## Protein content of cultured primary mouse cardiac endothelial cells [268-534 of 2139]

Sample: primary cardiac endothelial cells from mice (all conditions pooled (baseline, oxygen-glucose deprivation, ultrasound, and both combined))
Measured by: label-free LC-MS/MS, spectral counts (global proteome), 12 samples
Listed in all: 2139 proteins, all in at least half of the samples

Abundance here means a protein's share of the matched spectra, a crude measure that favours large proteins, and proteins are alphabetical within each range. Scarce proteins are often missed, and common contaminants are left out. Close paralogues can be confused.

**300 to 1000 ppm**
Gene name	Protein id	Name
Aars1	Q8BGQ7	Alanine--tRNA ligase, cytoplasmic
Abce1	P61222	ATP-binding cassette sub-family E member 1
Abcf1	Q6P542	ATP-binding cassette sub-family F member 1
Acadl	P51174	Long-chain specific acyl-CoA dehydrogenase, mitochondrial
Acadvl	P50544	Very long-chain specific acyl-CoA dehydrogenase, mitochondrial
Acly	Q91V92	ATP-citrate synthase
Actn1	Q7TPR4	Alpha-actinin-1
Actr1a	P61164	Alpha-centractin
Actr2	P61161	Actin-related protein 2
Actr3	Q99JY9	Actin-related protein 3
Adh5	P28474	Alcohol dehydrogenase class-3
Adk	P55264	Adenosine kinase
Ahcy	P50247	Adenosylhomocysteinase
Ak2	Q9WTP6	Adenylate kinase 2, mitochondrial
Akr1b8	P45377	Aldose reductase-related protein 2
Aldh18a1	Q9Z110	Delta-1-pyrroline-5-carboxylate synthase
Anp32a	O35381	Acidic leucine-rich nuclear phosphoprotein 32 family member A
Anxa2	P07356	Annexin A2
Anxa5	P48036	Annexin A5
Ap2a2	P17427	AP-2 complex subunit alpha-2
Ap2m1	P84091	AP-2 complex subunit mu
Arf1/Arf3	P84078	ADP-ribosylation factor 1
Arf4	P61750	ADP-ribosylation factor 4
Arhgap1	Q5FWK3	Rho GTPase-activating protein 1
Arhgdia	Q99PT1	Rho GDP-dissociation inhibitor 1
Arhgdib	Q61599	Rho GDP-dissociation inhibitor 2
Arpc1b	Q9WV32	Actin-related protein 2/3 complex subunit 1B
Ass1	P16460	Argininosuccinate synthase
Atp5pb	Q9CQQ7	ATP synthase peripheral stalk subunit b, mitochondrial
Atp5pd	Q9DCX2	ATP synthase peripheral stalk subunit d, mitochondrial
Atp5po	Q9DB20	ATP synthase peripheral stalk subunit OSCP, mitochondrial
Bclaf1	Q8K019	Bcl-2-associated transcription factor 1
Bzw1	Q9CQC6	eIF5-mimic protein 2
Ccdc47	Q9D024	PAT complex subunit CCDC47
Cdv3	Q4VAA2	Protein CDV3
Cfl1	P18760	Cofilin-1
Cgnl1	Q6AW69	Cingulin-like protein 1
Chd4	Q6PDQ2	Chromodomain-helicase-DNA-binding protein 4
Clic1	Q9Z1Q5	Chloride intracellular channel protein 1
Clic4	Q9QYB1	Chloride intracellular channel protein 4
Clta	O08585	Clathrin light chain A
Cltb	Q6IRU5	Clathrin light chain B
Cndp2	Q9D1A2	Cytosolic non-specific dipeptidase
Cnn3	Q9DAW9	Calponin-3
Colgalt1	Q8K297	Procollagen galactosyltransferase 1
Copb2	O55029	Coatomer subunit beta'
Cope	O89079	Coatomer subunit epsilon
Coro1c	Q9WUM4	Coronin-1C
Cox4i1	P19783	Cytochrome c oxidase subunit 4 isoform 1, mitochondrial
Cox5a	P12787	Cytochrome c oxidase subunit 5A, mitochondrial
Csrp2	P97314	Cysteine and glycine-rich protein 2
Ctla2a	P12399	Protein CTLA-2-alpha
Ctps1	P70698	CTP synthase 1
Ctsd	P18242	Cathepsin D
Cttnbp2nl	Q99LJ0	CTTNBP2 N-terminal-like protein
Cyb5a	P56395	Cytochrome b5
Cyb5r3	Q9DCN2	NADH-cytochrome b5 reductase 3
Dars1	Q922B2	Aspartate--tRNA ligase, cytoplasmic
Dbn1	Q9QXS6	Drebrin
Dctn2	Q99KJ8	Dynactin subunit 2
Ddah1	Q9CWS0	N(G),N(G)-dimethylarginine dimethylaminohydrolase 1
Ddx1	Q91VR5	ATP-dependent RNA helicase DDX1
Ddx17	Q501J6	Probable ATP-dependent RNA helicase DDX17
Ddx21	Q9JIK5	Nucleolar RNA helicase 2
Dhx15	O35286	ATP-dependent RNA helicase DHX15
Dhx9	O70133	ATP-dependent RNA helicase A
Dld	O08749	Dihydrolipoyl dehydrogenase, mitochondrial
Dnaja1	P63037	DnaJ homolog subfamily A member 1
Dnm1l	Q8K1M6	Dynamin-1-like protein
Dnm2	P39054	Dynamin-2
Dync1i2	O88487	Cytoplasmic dynein 1 intermediate chain 2
Dync1li1	Q8R1Q8	Cytoplasmic dynein 1 light intermediate chain 1
Ece1	Q4PZA2	Endothelin-converting enzyme 1
Eef1d	P57776	Elongation factor 1-delta
Eif2s1	Q6ZWX6	Eukaryotic translation initiation factor 2 subunit 1
Eif3b	Q8JZQ9	Eukaryotic translation initiation factor 3 subunit B
Eif3d	O70194	Eukaryotic translation initiation factor 3 subunit D
Eif4h	Q9WUK2	Eukaryotic translation initiation factor 4H
Eif5a	P63242	Eukaryotic translation initiation factor 5A-1
Emilin1	Q99K41	EMILIN-1
Ephx1	Q9D379	Epoxide hydrolase 1
Esyt1	Q3U7R1	Extended synaptotagmin-1
Etfb	Q9DCW4	Electron transfer flavoprotein subunit beta
Fabp5	Q05816	Fatty acid-binding protein 5
Fbln2	P37889	Fibulin-2
Fermt2	Q8CIB5	Fermitin family homolog 2
Fkbp10	Q61576	Peptidyl-prolyl cis-trans isomerase FKBP10
Fkbp3	Q62446	Peptidyl-prolyl cis-trans isomerase FKBP3
Flii	Q9JJ28	Protein flightless-1 homolog
Fxr1	Q61584	RNA-binding protein FXR1
G3bp1	P97855	Ras GTPase-activating protein-binding protein 1
G3bp2	P97379	Ras GTPase-activating protein-binding protein 2
G6pdx	Q00612	Glucose-6-phosphate 1-dehydrogenase X
Ganab	Q8BHN3	Neutral alpha-glucosidase AB
Gcn1	E9PVA8	Stalled ribosome sensor GCN1
Glrx3	Q9CQM9	Glutaredoxin-3
Gmps	Q3THK7	GMP synthase [glutamine-hydrolyzing]
Gnai2	P08752	Guanine nucleotide-binding protein G(i) subunit alpha-2
Got2	P05202	Aspartate aminotransferase, mitochondrial
Gsto1	O09131	Glutathione S-transferase omega-1
Gvin1	Q80SU7	Interferon-induced very large GTPase 1
H1-0	P10922	Histone H1.0
H1-1	P43275	Histone H1.1
H1-5	P43276	Histone H1.5
H2az2/H2az1	Q3THW5	Histone H2A.V
Hdac1	O09106	Histone deacetylase 1
Hdgf	P51859	Hepatoma-derived growth factor
Hmgb2	P30681	High mobility group protein B2
Hnrnpa0	Q9CX86	Heterogeneous nuclear ribonucleoprotein A0
Hnrnpa1	P49312	Heterogeneous nuclear ribonucleoprotein A1
Hnrnpd	Q60668	Heterogeneous nuclear ribonucleoprotein D0
Hnrnph1	O35737	Heterogeneous nuclear ribonucleoprotein H
Hspb1	P14602	Heat shock protein beta-1
Ide	Q9JHR7	Insulin-degrading enzyme
Idh2	P54071	Isocitrate dehydrogenase [NADP], mitochondrial
Idh3a	Q9D6R2	Isocitrate dehydrogenase [NAD] subunit alpha, mitochondrial
Itgb1	P09055	Integrin beta-1
Khsrp	Q3U0V1	Far upstream element-binding protein 2
Lgals1	P16045	Galectin-1
Lima1	Q9ERG0	LIM domain and actin-binding protein 1
Lman1	Q9D0F3	Protein ERGIC-53
Lpp	Q8BFW7	Lipoma-preferred partner homolog
Lrrc59	Q922Q8	Leucine-rich repeat-containing protein 59
Maoa	Q64133	Amine oxidase [flavin-containing] A
Map4k4	P97820	Mitogen-activated protein kinase kinase kinase kinase 4
Mapk3	Q63844	Mitogen-activated protein kinase 3
Marcks	P26645	Myristoylated alanine-rich C-kinase substrate
Mars1	Q68FL6	Methionine--tRNA ligase, cytoplasmic
Matr3	Q8K310	Matrin-3
MPCP_MOUSE	MPCP_MOUSE	Phosphate carrier protein, mitochondrial
Mprip	P97434	Myosin phosphatase Rho-interacting protein
Mtap	Q9CQ65	S-methyl-5'-thioadenosine phosphorylase
Mtdh	Q80WJ7	Protein LYRIC
Myl12b	Q3THE2	Myosin regulatory light chain 12B
Nars1	Q8BP47	Asparagine--tRNA ligase, cytoplasmic
NIBL1_MOUSE	NIBL1_MOUSE	Niban-like protein 1
Nme2	Q01768	Nucleoside diphosphate kinase B
Npepps	Q11011	Puromycin-sensitive aminopeptidase
Nqo1	Q64669	NAD(P)H dehydrogenase [quinone] 1
Nsf	P46460	Vesicle-fusing ATPase
Nucb1	Q02819	Nucleobindin-1
P3h1	Q3V1T4	Prolyl 3-hydroxylase 1
Pa2g4	P50580	Proliferation-associated protein 2G4
Pabpc1	P29341	Polyadenylate-binding protein 1
Paics	Q9DCL9	Bifunctional phosphoribosylaminoimidazole carboxylase/phosphoribosylaminoimidazole succinocarboxamide synthetase
Pak2	Q8CIN4	Serine/threonine-protein kinase PAK 2
Palld	Q9ET54	Palladin
Pcbp1	P60335	Poly(rC)-binding protein 1
Pcbp2	Q61990	Poly(rC)-binding protein 2
Pck2	Q8BH04	Phosphoenolpyruvate carboxykinase [GTP], mitochondrial
Pdia5	Q921X9	Protein disulfide-isomerase A5
Pdlim1	O70400	PDZ and LIM domain protein 1
Pea15	Q62048	Astrocytic phosphoprotein PEA-15
Pfas	Q5SUR0	Phosphoribosylformylglycinamidine synthase
Pfn1	P62962	Profilin-1
Pgam1	Q9DBJ1	Phosphoglycerate mutase 1
Phb2	O35129	Prohibitin-2
PHB_MOUSE	PHB_MOUSE	Prohibitin
Phgdh	Q61753	D-3-phosphoglycerate dehydrogenase
Plod3	Q9R0E1	Multifunctional procollagen lysine hydroxylase and glycosyltransferase LH3
Pnp	P23492	Purine nucleoside phosphorylase
Por	P37040	NADPH--cytochrome P450 reductase
Ppa1	Q9D819	Inorganic pyrophosphatase
Ppp2r2a	Q6P1F6	Serine/threonine-protein phosphatase 2A 55 kDa regulatory subunit B alpha isoform
Prdx2	Q61171	Peroxiredoxin-2
Prdx6	O08709	Peroxiredoxin-6
Prkar1a	Q9DBC7	cAMP-dependent protein kinase type I-alpha regulatory subunit
Prrc2c	Q3TLH4	Protein PRRC2C
Psmc1	P62192	26S proteasome regulatory subunit 4
Psmc3	O88685	26S proteasome regulatory subunit 6A
Psmc5	P62196	26S proteasome regulatory subunit 8
Psmc6	P62334	26S proteasome regulatory subunit 10B
Psmd11	Q8BG32	26S proteasome non-ATPase regulatory subunit 11
Psmd12	Q9D8W5	26S proteasome non-ATPase regulatory subunit 12
Psmd2	Q8VDM4	26S proteasome non-ATPase regulatory subunit 2
Psmd3	P14685	26S proteasome non-ATPase regulatory subunit 3
Psmd6	Q99JI4	26S proteasome non-ATPase regulatory subunit 6
Psmd7	P26516	26S proteasome non-ATPase regulatory subunit 7
Ptgis	O35074	Prostacyclin synthase
Ptms	Q9D0J8	Parathymosin
Pygb	Q8CI94	Glycogen phosphorylase, brain form
Rab1a	P62821	Ras-related protein Rab-1A
Rab1b	Q9D1G1	Ras-related protein Rab-1B
Rab2a	P53994	Ras-related protein Rab-2A
Rab7a	P51150	Ras-related protein Rab-7a
Rack1	P68040	Small ribosomal subunit protein RACK1
Ranbp1	P34022	Ran-specific GTPase-activating protein
Rap1a	P62835	Ras-related protein Rap-1A
Rbmxl1	Q91VM5	RNA binding motif protein, X-linked-like-1
Rcn2	Q8BP92	Reticulocalbin-2
Rcn3	Q8BH97	Reticulocalbin-3
Rhoa	Q9QUI0	Transforming protein RhoA
Rnh1	Q91VI7	Ribonuclease inhibitor
Rpl13a	P19253	Large ribosomal subunit protein uL13
Rpl14	Q9CR57	Large ribosomal subunit protein eL14
Rpl17	Q9CPR4	Large ribosomal subunit protein uL22
Rpl18a	P62717	Large ribosomal subunit protein eL20
Rpl21	O09167	Large ribosomal subunit protein eL21
Rpl22	P67984	Large ribosomal subunit protein eL22
Rpl23	P62830	Large ribosomal subunit protein uL14
Rpl28	P41105	Large ribosomal subunit protein eL28
Rpl31	P62900	Large ribosomal subunit protein eL31
Rpl35	Q6ZWV7	Large ribosomal subunit protein uL29
Rpl38	Q9JJI8	Large ribosomal subunit protein eL38
Rpl9	P51410	Large ribosomal subunit protein uL6
Rplp0	P14869	Large ribosomal subunit protein uL10
Rps11	P62281	Small ribosomal subunit protein uS17
Rps14	P62264	Small ribosomal subunit protein uS11
Rps15a	P62245	Small ribosomal subunit protein uS8
Rps16	P14131	Small ribosomal subunit protein uS9
Rps17	P63276	Small ribosomal subunit protein eS17
Rps21	Q9CQR2	Small ribosomal subunit protein eS21
Rps23	P62267	Small ribosomal subunit protein uS12
Rps24	P62849	Small ribosomal subunit protein eS24
Rps28	P62858	Small ribosomal subunit protein eS28
Rps5	P97461	Small ribosomal subunit protein uS7
Rtcb	Q99LF4	RNA-splicing ligase RtcB homolog
Rtn4	Q99P72	Reticulon-4
S100a10	P08207	Protein S100-A10
Samhd1	Q60710	Deoxynucleoside triphosphate triphosphohydrolase SAMHD1
Sars1	P26638	Serine--tRNA ligase, cytoplasmic
Scarb2	O35114	Lysosome membrane protein 2
Sdha	Q8K2B3	Succinate dehydrogenase [ubiquinone] flavoprotein subunit, mitochondrial
SDPR_MOUSE	SDPR_MOUSE	Serum deprivation-response protein
Sec22b	O08547	Vesicle-trafficking protein SEC22b
Sec23a	Q01405	Protein transport protein Sec23A
Sec23ip	Q6NZC7	SEC23-interacting protein
Septin11	Q8C1B7	Septin-11
Septin8	Q8CHH9	Septin-8
Septin9	Q80UG5	Septin-9
Sf3b1	Q99NB9	Splicing factor 3B subunit 1
Slc25a4	P48962	ADP/ATP translocase 1
Slc25a5	P51881	ADP/ATP translocase 2
Slk	O54988	STE20-like serine/threonine-protein kinase
Snrnp200	Q6P4T2	U5 small nuclear ribonucleoprotein 200 kDa helicase
Snx2	Q9CWK8	Sorting nexin-2
Snx5	Q9D8U8	Sorting nexin-5
Snx6	Q6P8X1	Sorting nexin-6
Stim1	P70302	Stromal interaction molecule 1
Synpo	Q8CC35	Synaptopodin
Tagln	P37804	Transgelin
Taok3	Q8BYC6	Serine/threonine-protein kinase TAO3
Tardbp	Q921F2	TAR DNA-binding protein 43
Tmed10	Q9D1D4	Transmembrane emp24 domain-containing protein 10
Tmed9	Q99KF1	Transmembrane emp24 domain-containing protein 9
Tnks1bp1	P58871	182 kDa tankyrase-1-binding protein
Tpm2	P58774	Tropomyosin beta chain
Tpp1	O89023	Tripeptidyl-peptidase 1
Tpt1	P63028	Translationally-controlled tumor protein
Trap1	Q9CQN1	Heat shock protein 75 kDa, mitochondrial
Trim28	Q62318	Transcription intermediary factor 1-beta
Trim47	Q8C0E3	E3 ubiquitin-protein ligase TRIM47
Tuba1b	P05213	Tubulin alpha-1B chain
Tubb6	Q922F4	Tubulin beta-6 chain
Tufm	Q8BFR5	Elongation factor Tu, mitochondrial
Txndc12	Q9CQU0	Thioredoxin domain-containing protein 12
Uba2	Q9Z1F9	SUMO-activating enzyme subunit 2
Ubap2l	Q80X50	Ubiquitin-associated protein 2-like
Ubr4	A2AN08	E3 ubiquitin-protein ligase UBR4
Uqcrc2	Q9DB77	Cytochrome b-c1 complex subunit 2, mitochondrial
Vasp	P70460	Vasodilator-stimulated phosphoprotein
Vcl	Q64727	Vinculin
Vdac2	Q60930	Non-selective voltage-gated ion channel VDAC2
Xpnpep1	Q6P1B1	Xaa-Pro aminopeptidase 1
Yars1	Q91WQ3	Tyrosine--tRNA ligase, cytoplasmic
Ywhah	P68510	14-3-3 protein eta
Ywhaq	P68254	14-3-3 protein theta